Macaca mulatta IDH3B, Isocitrate dehydrogenase [NAD] subunit, mitochondrial

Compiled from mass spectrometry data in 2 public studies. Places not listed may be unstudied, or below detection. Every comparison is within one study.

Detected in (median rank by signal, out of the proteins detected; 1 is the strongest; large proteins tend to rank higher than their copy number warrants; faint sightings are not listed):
* hypothalamus; rank 540 of 6100 (1 study)
* superior temporal gyrus; rank 540 of 6000 (1 study)
* heart; rank 400 of 3300 (1 study)
* frontal pole; rank 560 of 6000 (1 study)
* supramarginal gyrus; rank 680 of 6200 (1 study)
* primary visual cortex; rank 310 of 1200 (1 study)
* hippocampus; rank 740 of 5800 (1 study)
* entorhinal cortex; rank 390 of 1300 (1 study)
* dorsolateral prefrontal cortex; rank 370 of 1100 (1 study)
* thymus; rank 1000 of 6800 (1 study)
* duodenum; rank 1300 of 5900 (1 study)
* adrenal gland; rank 1500 of 7100 (1 study)
* kidney; rank 1500 of 5900 (1 study)
* pituitary gland; rank 1700 of 7200 (1 study)
* ileocecum; rank 1500 of 5300 (1 study)
* skeletal muscle; rank 990 of 2000 (1 study)
* facial skin; rank 1300 of 3400 (1 study)
* femoral artery; rank 1300 of 3500 (1 study)
* femoral vein; rank 1400 of 3300 (1 study)
* cecum; rank 2000 of 6500 (1 study)
* thyroid gland; rank 1800 of 5000 (1 study)
* carotid artery; rank 1800 of 4500 (1 study)
* liver; rank 1900 of 4900 (1 study)
* pancreas; rank 2000 of 5300 (1 study)
* spleen; rank 2200 of 6400 (1 study)
* fallopian tube; rank 2300 of 6400 (1 study)
* uterus; rank 2000 of 4800 (1 study)
* stomach; rank 2500 of 6600 (1 study)
* ovary; rank 2300 of 4400 (1 study)
* skin of back; rank 3100 of 5300 (1 study)
* lung; rank 3500 of 6200 (1 study)
* aortic arch; rank 3300 of 4800 (1 study)